**Phosphorylation site changes after inducible p38α deletion in mouse mammary tumour cells (rows 1–183 of 366)**

p38α (Mapk14) is a stress-activated MAP kinase that phosphorylates substrates directly and through downstream kinases such as MK2. In these SILAC-labelled mouse mammary tumour cells, a conditional Mapk14 allele was deleted with 4-hydroxytamoxifen, and the cells were compared with vehicle-treated cells. Phosphopeptides were enriched on titanium dioxide before measurement.

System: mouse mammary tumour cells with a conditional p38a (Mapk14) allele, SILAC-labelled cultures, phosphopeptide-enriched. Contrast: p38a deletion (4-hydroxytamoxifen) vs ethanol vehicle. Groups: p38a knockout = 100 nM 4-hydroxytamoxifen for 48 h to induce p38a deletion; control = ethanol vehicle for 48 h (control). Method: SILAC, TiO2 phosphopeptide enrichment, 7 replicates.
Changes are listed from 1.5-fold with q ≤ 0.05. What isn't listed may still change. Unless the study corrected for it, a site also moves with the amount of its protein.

Of 3105 phosphorylation sites tested, 278 were higher and 88 lower in “p38a knockout” than in “control”.

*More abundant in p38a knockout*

| gene | site | protein id | protein | fold | consistent replicates | q |
| --- | --- | --- | --- | --- | --- | --- |
| Haus8 | S12 | Q99L00 | HAUS augmin-like complex subunit 8 | 25× | 2/2 | 0.001 |
| Rimklb | S228 | Q80WS1 | Beta-citrylglutamate synthase B | 7.8× | 2/2 | 0.001 |
| Rps8 | T130 | P62242 | Small ribosomal subunit protein eS8 | 5.6× | 7/7 | 7e-05 |
| Basp1 | T36 | Q91XV3 | Brain acid soluble protein 1 | 5.5× | 6/6 | 7e-05 |
| Edc4 | S680 | Q3UJB9 | Enhancer of mRNA-decapping protein 4 | 4.8× | 3/3 | 0.02 |
| Rsl1d1 | T24 | Q8BVY0 | Ribosomal L1 domain-containing protein 1 | 4.7× | 3/3 | 0.0004 |
| Tp53bp2 | S328 | Q8CG79 | Apoptosis-stimulating of p53 protein 2 | 4.1× | 7/7 | 2e-06 |
| Chchd2 | S45 | Q9D1L0 | Coiled-coil-helix-coiled-coil-helix domain-containing protein 2 | 4.1× | 5/5 | 0.003 |
| Map1b | T1144 | P14873 | Microtubule-associated protein 1B | 4× | 3/3 | 0.0002 |
| Shtn1 | S494 | Q8K2Q9 | Shootin-1 | 3.7× | 6/6 | 0.0001 |
| Spag7 | S158 | Q7TNE3 | Sperm-associated antigen 7 | 3.7× | 2/2 | 0.002 |
| Pak1 | S223 | O88643 | Serine/threonine-protein kinase PAK 1 | 3.7× | 7/7 | 1e-06 |
| Nes | S819 | Q6P5H2 | Nestin | 3.6× | 4/4 | 0.0002 |
| Wbp4 | S97 | Q61048 | WW domain-binding protein 4 | 3.6× | 3/3 | 0.0002 |
| Psmd1 | T311 | Q3TXS7 | 26S proteasome non-ATPase regulatory subunit 1 | 3.5× | 7/7 | 2e-06 |
| Pacsin3 | S319 | Q99JB8 | Protein kinase C and casein kinase II substrate protein 3 | 3.5× | 6/6 | 0.0004 |
| Rps3 | T221 | P62908 | Small ribosomal subunit protein uS3 | 3.4× | 6/6 | 6e-06 |
| Map4 | S345 | P27546 | Microtubule-associated protein 4 | 3.4× | 5/5 | 0.0001 |
| Mprip | S976 | P97434 | Myosin phosphatase Rho-interacting protein | 3.4× | 2/2 | 0.002 |
| Ptk2b | S375 | Q9QVP9 | Protein-tyrosine kinase 2-beta | 3.4× | 2/2 | 0.05 |
| Rps3 | T220 | P62908 | Small ribosomal subunit protein uS3 | 3.4× | 2/2 | 0.006 |
| Marcks | S46 | P26645 | Myristoylated alanine-rich C-kinase substrate | 3.3× | 4/4 | 7e-05 |
| Map4 | S254 | P27546 | Microtubule-associated protein 4 | 3.3× | 2/2 | 0.003 |
| Serbp1 | T232 | Q9CY58 | SERPINE1 mRNA-binding protein 1 | 3.2× | 5/5 | 0.0001 |
| Iqce | S387 | Q6PCQ0 | IQ domain-containing protein E | 3.2× | 6/6 | 1e-06 |
| Khsrp | S182 | Q3U0V1 | Far upstream element-binding protein 2 | 3.1× | 7/7 | 9e-07 |
| Pak1 | T225 | O88643 | Serine/threonine-protein kinase PAK 1 | 3.1× | 4/4 | 0.0003 |
| Tjp1 | T379 | P39447 | Tight junction protein 1 | 3.1× | 2/2 | 0.002 |
| Cpne1 | T525 | Q8C166 | Copine-1 | 3× | 4/4 | 0.0003 |
| Serbp1 | S234 | Q9CY58 | SERPINE1 mRNA-binding protein 1 | 3× | 6/6 | 1e-05 |
| Git1 | S370 | Q68FF6 | ARF GTPase-activating protein GIT1 | 3× | 2/2 | 0.003 |
| Nes | S813 | Q6P5H2 | Nestin | 3× | 3/3 | 0.02 |
| Map4 | T248 | P27546 | Microtubule-associated protein 4 | 2.9× | 2/2 | 0.004 |
| Prrc2b | S226 | Q7TPM1 | Protein PRRC2B | 2.9× | 7/7 | 4e-06 |
| Map4 | S475 | P27546 | Microtubule-associated protein 4 | 2.9× | 7/7 | 2e-05 |
| Aagab | T213 | Q8R2R3 | Alpha- and gamma-adaptin-binding protein p34 | 2.9× | 2/2 | 0.003 |
| Sorbs2 | S27 | Q3UTJ2 | Sorbin and SH3 domain-containing protein 2 | 2.8× | 7/7 | 1e-05 |
| Aagab | S211 | Q8R2R3 | Alpha- and gamma-adaptin-binding protein p34 | 2.8× | 7/7 | 1e-06 |
| Git1 | S371 | Q68FF6 | ARF GTPase-activating protein GIT1 | 2.7× | 5/5 | 1e-05 |
| Csde1 | S123 | Q91W50 | Cold shock domain-containing protein E1 | 2.7× | 6/6 | 3e-05 |
| Nrbp1 | S422 | Q99J45 | Nuclear receptor-binding protein | 2.7× | 2/2 | 0.003 |
| Map4 | S517 | P27546 | Microtubule-associated protein 4 | 2.7× | 7/7 | 0.0001 |
| Myo5a | S600 | Q99104 | Unconventional myosin-Va | 2.7× | 2/2 | 0.004 |
| Eps15 | S324 | P42567 | Epidermal growth factor receptor substrate 15 | 2.6× | 6/6 | 2e-05 |
| Nrbp1 | T421 | Q99J45 | Nuclear receptor-binding protein | 2.6× | 3/3 | 0.0006 |
| Gtse1 | S68 | Q8R080 | G2 and S phase-expressed protein 1 | 2.6× | 6/6 | 5e-06 |
| Tomm22 | S15 | Q9CPQ3 | Mitochondrial import receptor subunit TOM22 homolog | 2.6× | 6/6 | 0.0001 |
| Krt19 | S67 | P19001 | Keratin, type I cytoskeletal 19 | 2.5× | 2/2 | 0.03 |
| Eps8l1 | T238 | Q8R5F8 | Epidermal growth factor receptor kinase substrate 8-like protein 1 | 2.5× | 2/2 | 0.02 |
| Cgnl1 | S601 | Q6AW69 | Cingulin-like protein 1 | 2.5× | 7/7 | 9e-07 |
| Nes | S816 | Q6P5H2 | Nestin | 2.5× | 4/4 | 0.03 |
| Macf1 | S5547 | Q9QXZ0 | Microtubule-actin cross-linking factor 1, isoforms 1/2/3/4 | 2.5× | 5/5 | 0.002 |
| Srbd1 | S483 and/or S487 | Q497V5 | S1 RNA-binding domain-containing protein 1 | 2.5× | 2/2 | 0.005 |
| Cavin2 | S363 | Q63918 | Caveolae-associated protein 2 | 2.5× | 7/7 | 1e-06 |
| Sorbs2 | S1095 | Q3UTJ2 | Sorbin and SH3 domain-containing protein 2 | 2.4× | 3/3 | 0.0007 |
| Map1s | S670 | Q8C052 | Microtubule-associated protein 1S | 2.4× | 5/5 | 2e-05 |
| Spag9 | S203 | Q58A65 | C-Jun-amino-terminal kinase-interacting protein 4 | 2.4× | 3/3 | 0.003 |
| Cobll1 | S897 | Q3UMF0 | Cordon-bleu protein-like 1 | 2.4× | 6/6 | 1e-05 |
| Lrrfip1 | S649 | Q3UZ39 | Leucine-rich repeat flightless-interacting protein 1 | 2.4× | 7/7 | 1e-06 |
| Gemin7 | S3 | Q9CWY4 | Gem-associated protein 7 | 2.4× | 6/6 | 0.0004 |
| Tln1 | S979 | P26039 | Talin-1 | 2.4× | 3/3 | 0.0008 |
| Nes | S688 | Q6P5H2 | Nestin | 2.4× | 7/7 | 1e-05 |
| Plekha7 | S533 | Q3UIL6 | Pleckstrin homology domain-containing family A member 7 | 2.4× | 2/2 | 0.005 |
| Gpn1 | S314 | Q8VCE2 | GPN-loop GTPase 1 | 2.4× | 7/7 | 1e-05 |
| Sntb2 | S202 | Q61235 | Beta-2-syntrophin | 2.4× | 4/4 | 0.0001 |
| Arhgef40 | S1472 | Q3UPH7 | Rho guanine nucleotide exchange factor 40 | 2.4× | 2/2 | 0.009 |
| Fam110a | S116 | Q8R184 | Protein FAM110A | 2.3× | 2/2 | 0.01 |
| Szrd1 | S107 | Q6NXN1 | SUZ RNA-binding domain-containing | 2.3× | 4/4 | 0.0001 |
| Sorbs2 | S382 | Q3UTJ2 | Sorbin and SH3 domain-containing protein 2 | 2.3× | 6/6 | 2e-06 |
| Sorbs2 | S339 | Q3UTJ2 | Sorbin and SH3 domain-containing protein 2 | 2.3× | 7/7 | 1e-06 |
| Macf1 | S5551 | Q9QXZ0 | Microtubule-actin cross-linking factor 1, isoforms 1/2/3/4 | 2.3× | 2/2 | 0.005 |
| Nes | S886 | Q6P5H2 | Nestin | 2.3× | 2/2 | 0.01 |
| Cttnbp2nl | S522 | Q99LJ0 | CTTNBP2 N-terminal-like protein | 2.3× | 7/7 | 2e-06 |
| Cep170b | S965 | Q80U49 | Centrosomal protein of 170 kDa protein B | 2.3× | 7/7 | 9e-06 |
| Dync1li1 | T513 | Q8R1Q8 | Cytoplasmic dynein 1 light intermediate chain 1 | 2.3× | 4/4 | 0.0002 |
| Map4 | T784 | P27546 | Microtubule-associated protein 4 | 2.2× | 4/4 | 0.001 |
| Atxn2l | T505 | Q7TQH0 | Ataxin-2-like protein | 2.2× | 3/3 | 0.002 |
| Fam110a | S119 | Q8R184 | Protein FAM110A | 2.2× | 2/2 | 0.005 |
| Nes | S894 | Q6P5H2 | Nestin | 2.2× | 7/7 | 1e-05 |
| Eps8l2 | S720 | Q99K30 | Epidermal growth factor receptor kinase substrate 8-like protein 2 | 2.2× | 6/6 | 8e-06 |
| Cobll1 | S770 | Q3UMF0 | Cordon-bleu protein-like 1 | 2.2× | 7/7 | 1e-06 |
| Sorbs2 | S1097 | Q3UTJ2 | Sorbin and SH3 domain-containing protein 2 | 2.2× | 2/2 | 0.005 |
| Spag9 | T217 | Q58A65 | C-Jun-amino-terminal kinase-interacting protein 4 | 2.2× | 2/2 | 0.01 |
| Vim | S55 | P20152 | Vimentin | 2.2× | 6/6 | 0.0002 |
| Epb41l3 | S804 | Q9WV92 | Band 4.1-like protein 3 | 2.2× | 4/4 | 0.0002 |
| Marcks | S112 | P26645 | Myristoylated alanine-rich C-kinase substrate | 2.2× | 5/5 | 0.0001 |
| Trim56 | S7 | Q80VI1 | E3 ubiquitin-protein ligase TRIM56 | 2.2× | 2/2 | 0.006 |
| Map4 | S785 | P27546 | Microtubule-associated protein 4 | 2.2× | 5/5 | 0.0004 |
| Svil | S1181 | Q8K4L3 | Supervillin | 2.2× | 7/7 | 2e-06 |
| Psmd1 | T273 | Q3TXS7 | 26S proteasome non-ATPase regulatory subunit 1 | 2.2× | 6/6 | 0.0005 |
| Cavin2 | T16 | Q63918 | Caveolae-associated protein 2 | 2.2× | 2/2 | 0.006 |
| Sorbs2 | S379 | Q3UTJ2 | Sorbin and SH3 domain-containing protein 2 | 2.2× | 2/2 | 0.005 |
| Pdlim7 | S217 | Q3TJD7 | PDZ and LIM domain protein 7 | 2.2× | 3/3 | 0.001 |
| Jun | S63 | P05627 | Transcription factor Jun | 2.2× | 5/5 | 4e-05 |
| Tbc1d10b | S673 | Q8BHL3 | TBC1 domain family member 10B | 2.1× | 4/4 | 0.009 |

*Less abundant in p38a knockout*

| symbol | residue | protein id | description | fold | consistent replicates | q |
| --- | --- | --- | --- | --- | --- | --- |
| Rb1cc1 | Y175 | Q9ESK9 | RB1-inducible coiled-coil protein 1 | 63× | 2/2 | 0.003 |
| Rb1cc1 | S173 and/or S176 | Q9ESK9 | RB1-inducible coiled-coil protein 1 | 36× | 3/3 | 0.0009 |
| Pclo | T4495 | Q9QYX7 | Protein piccolo | 16× | 2/2 | 0.02 |
| Rabgap1l | T383 | A6H6A9 | Rab GTPase-activating protein 1-like | 8.7× | 2/2 | 0.005 |
| Nedd4 | S309 | P46935 | E3 ubiquitin-protein ligase NEDD4 | 4.7× | 7/7 | 4e-07 |
| Svil | S220 | Q8K4L3 | Supervillin | 4.5× | 4/4 | 2e-05 |
| Uri1 | S439 | Q3TLD5 | Unconventional prefoldin RPB5 interactor | 4.3× | 2/2 | 0.002 |
| Nop56 | S536 | Q9D6Z1 | Nucleolar protein 56 | 3.9× | 7/7 | 4e-07 |
| Rbm7 | S136 | Q9CQT2 | RNA-binding protein 7 | 3.8× | 4/4 | 0.0003 |
| Hirip3 | S96 | Q8BLH7 | HIRA-interacting protein 3 | 3.8× | 2/2 | 0.009 |
| Hspb1 | S15 | P14602 | Heat shock protein beta-1 | 3.4× | 7/7 | 9e-05 |
| Jpt1 | S87 | P97825 | Jupiter microtubule associated homolog 1 | 3.4× | 7/7 | 5e-07 |
| Filip1l | S1045 | Q6P6L0 | Filamin A-interacting protein 1-like | 3.3× | 2/2 | 0.004 |
| Dffb | S150 | O54788 | DNA fragmentation factor subunit beta | 3.2× | 6/6 | 0.001 |
| Pkp4 | S280 | Q68FH0 | Plakophilin-4 | 2.9× | 2/2 | 0.004 |
| Nelfe | S115 | P19426 | Negative elongation factor E | 2.9× | 6/6 | 9e-06 |
| Cobll1 | S366 | Q3UMF0 | Cordon-bleu protein-like 1 | 2.7× | 3/3 | 0.0006 |
| Nelfe | S51 | P19426 | Negative elongation factor E | 2.7× | 4/4 | 0.0007 |
| Dync1li1 | S510 | Q8R1Q8 | Cytoplasmic dynein 1 light intermediate chain 1 | 2.6× | 4/4 | 7e-05 |
| Nol9 | S88 | Q3TZX8 | Polynucleotide 5'-hydroxyl-kinase NOL9 | 2.5× | 6/6 | 0.006 |
| Mrtfa | S810 | Q8K4J6 | Myocardin-related transcription factor A | 2.3× | 3/3 | 0.002 |
| Hells | S498 | Q60848 | Lymphocyte-specific helicase | 2.3× | 3/3 | 0.01 |
| Ark2n | S66 | Q8BH50 | Protein ARK2N | 2.1× | 6/6 | 9e-06 |
| Rpl14 | S139 | Q9CR57 | Large ribosomal subunit protein eL14 | 2.1× | 2/2 | 0.02 |
| Srrm2 | S1338 | Q8BTI8 | Serine/arginine repetitive matrix protein 2 | 2.1× | 4/4 | 0.0002 |
| Ybx3 | S52 | Q9JKB3 | Y-box-binding protein 3 | 2.1× | 7/7 | 2e-06 |
| H1-5 | S18 | P43276 | Histone H1.5 | 2.1× | 7/7 | 0.006 |
| H1-3 | T18 | P43277 | Histone H1.3 | 2.1× | 7/7 | 0.006 |
| Nop56 | T546 | Q9D6Z1 | Nucleolar protein 56 | 2× | 5/5 | 0.001 |
| Srrm2 | S1339 | Q8BTI8 | Serine/arginine repetitive matrix protein 2 | 2× | 7/7 | 1e-06 |
| Zc3hc1 | S353 and/or S356 | Q80YV2 | Zinc finger C3HC-type protein 1 | 2× | 3/3 | 0.004 |
| Apbb2 | S334 | Q9DBR4 | Amyloid beta precursor protein binding family B member 2 | 2× | 5/5 | 9e-05 |
| H1-1 | S2 | P43275 | Histone H1.1 | 1.9× | 4/4 | 0.006 |
| Trip12 | S1049 | G5E870 | E3 ubiquitin-protein ligase TRIP12 | 1.9× | 5/5 | 0.0005 |
| Znf592 | S34 | Q8BHZ4 | Zinc finger protein 592 | 1.9× | 2/2 | 0.02 |
| Akirin2 | S50 | B1AXD8 | Akirin-2 | 1.9× | 2/2 | 0.01 |
| Larp1 | S743 | Q6ZQ58 | La-related protein 1 | 1.8× | 7/7 | 0.0003 |
| H1-4 | T18 | P43274 | Histone H1.4 | 1.8× | 7/7 | 0.02 |
| Mrtfa | S492 | Q8K4J6 | Myocardin-related transcription factor A | 1.8× | 6/6 | 6e-05 |
| Dnmt1 | S142 | P13864 | DNA (cytosine-5)-methyltransferase 1 | 1.8× | 2/2 | 0.02 |
| Larp1 | S1032 | Q6ZQ58 | La-related protein 1 | 1.8× | 7/7 | 0.0002 |
| Srbd1 | S174 | Q497V5 | S1 RNA-binding domain-containing protein 1 | 1.8× | 5/5 | 0.0005 |
| Dnmt1 | S140 | P13864 | DNA (cytosine-5)-methyltransferase 1 | 1.8× | 4/4 | 0.001 |
| Rfc1 | S244 | P35601 | Replication factor C subunit 1 | 1.8× | 7/7 | 2e-05 |
| Hells | S486 | Q60848 | Lymphocyte-specific helicase | 1.8× | 6/6 | 0.004 |
| Scfd1 | S300 | Q8BRF7 | Sec1 family domain-containing protein 1 | 1.8× | 3/3 | 0.03 |
| Nolc1 | S418 | E9Q5C9 | Nucleolar and coiled-body phosphoprotein 1 | 1.8× | 4/4 | 0.004 |
| Ralbp1 | S29 | Q62172 | RalA-binding protein 1 | 1.7× | 2/2 | 0.01 |
| Pex1 | S1182 | Q5BL07 | Peroxisomal ATPase PEX1 | 1.7× | 4/5 | 0.03 |
| Hist1h2bp | S39 | Q8CGP2 | Histone H2B type 1-P | 1.7× | 3/3 | 0.01 |
| Ddias | S724 | Q6NZG4 | DNA damage-induced apoptosis suppressor protein | 1.7× | 3/3 | 0.03 |
| Dkc1 | S455 | Q9ESX5 | H/ACA ribonucleoprotein complex subunit DKC1 | 1.7× | 4/4 | 0.03 |
| Gorab | S82 | Q8BRM2 | RAB6-interacting golgin | 1.6× | 7/7 | 2e-05 |
| Rsl1d1 | T407 | Q8BVY0 | Ribosomal L1 domain-containing protein 1 | 1.6× | 5/5 | 0.002 |
| Hist1h2bp | S37 | Q8CGP2 | Histone H2B type 1-P | 1.6× | 3/3 | 0.008 |
| Rsl1d1 | T399 | Q8BVY0 | Ribosomal L1 domain-containing protein 1 | 1.6× | 5/5 | 0.004 |
| Lig1 | S188 | P37913 | DNA ligase 1 | 1.6× | 3/3 | 0.009 |
| Msl1 | S207 | Q6PDM1 | Male-specific lethal 1 homolog | 1.6× | 4/4 | 0.03 |
| Pds5b | T1368 | Q4VA53 | Sister chromatid cohesion protein PDS5 homolog B | 1.6× | 5/5 | 0.003 |
| Dgcr8 | S95 | Q9EQM6 | Microprocessor complex subunit DGCR8 | 1.6× | 4/4 | 0.008 |
| Pold3 | S306 | Q9EQ28 | DNA polymerase delta subunit 3 | 1.6× | 4/4 | 0.003 |
| Lig1 | S51 | P37913 | DNA ligase 1 | 1.6× | 7/7 | 0.0001 |
| Gmnn | S19 | O88513 | Geminin | 1.6× | 3/3 | 0.009 |
| Eppk1 | S2705 | Q8R0W0 | Epiplakin | 1.6× | 3/3 | 0.01 |
| Kif15 | S677 | Q6P9L6 | Kinesin-like protein KIF15 | 1.6× | 4/4 | 0.004 |
| Ralbp1 | S30 | Q62172 | RalA-binding protein 1 | 1.6× | 2/2 | 0.02 |
| Tcof1 | S154 | O08784 | Treacle protein | 1.6× | 6/6 | 0.001 |
| Rpl18a | S71 | P62717 | Large ribosomal subunit protein eL20 | 1.6× | 4/4 | 0.008 |
| Traf3ip1 | S409 | Q149C2 | TRAF3-interacting protein 1 | 1.6× | 7/7 | 0.0005 |
| Tmpo | S411 | Q61033 | Lamina-associated polypeptide 2, isoforms alpha/zeta | 1.6× | 6/6 | 0.001 |
| Chmp2b | S199 | Q8BJF9 | Charged multivesicular body protein 2b | 1.6× | 7/7 | 0.001 |
| Rrp15 | S19 | Q9CYX7 | RRP15-like protein | 1.6× | 2/2 | 0.02 |
| Ncapd2 | S1323 | Q8K2Z4 | Condensin complex subunit 1 | 1.5× | 3/3 | 0.05 |
| Larp1 | S751 | Q6ZQ58 | La-related protein 1 | 1.5× | 7/7 | 0.02 |
| Emg1 | T25 | O35130 | Ribosomal RNA small subunit methyltransferase NEP1 | 1.5× | 3/3 | 0.03 |
| Akt1s1 | S184 | Q9D1F4 | Proline-rich AKT1 substrate 1 | 1.5× | 7/7 | 2e-05 |
| Ercc6l | S852 | Q8BHK9 | DNA excision repair protein ERCC-6-like | 1.5× | 5/5 | 0.0008 |
| Pak1 | T230 | O88643 | Serine/threonine-protein kinase PAK 1 | 1.5× | 7/7 | 0.0001 |
| Atrip | S224 | Q8BMG1 | ATR-interacting protein | 1.5× | 5/5 | 0.001 |
| Znf131 | S231 | Q8K3J5 | Zinc finger protein 131 | 1.5× | 4/4 | 0.004 |
| Tmpo | S420 | Q61033 | Lamina-associated polypeptide 2, isoforms alpha/zeta | 1.5× | 5/5 | 0.003 |
| Clasp2 | S331 | Q8BRT1 | CLIP-associating protein 2 | 1.5× | 2/2 | 0.02 |
| Ripor2 | S46 | Q80U16 | Rho family-interacting cell polarization regulator 2 | 1.5× | 6/6 | 0.001 |
| Parva | S4 | Q9EPC1 | Alpha-parvin | 1.5× | 7/7 | 0.0009 |
| Lad1 | S69 | P57016 | Ladinin-1 | 1.5× | 5/5 | 0.003 |
| Tnks1bp1 | S796 | P58871 | 182 kDa tankyrase-1-binding protein | 1.5× | 7/7 | 0.0004 |
| Nolc1 | T400 | E9Q5C9 | Nucleolar and coiled-body phosphoprotein 1 | 1.5× | 7/7 | 0.0006 |
| Nolc1 | S394 | E9Q5C9 | Nucleolar and coiled-body phosphoprotein 1 | 1.5× | 7/7 | 0.0005 |

Ser15 of HSP27 (Hspb1), a classic MK2 target downstream of p38α, falls after deletion, consistent with loss of pathway activity. Two neighbouring sites on FIP200 (Rb1cc1) show the largest decreases, while sites on PAK1 (Ser223, Thr225), MAP4 and MARCKS rise. Site levels are not corrected for changes in the amount of each protein, so some shifts may reflect protein abundance rather than phosphorylation.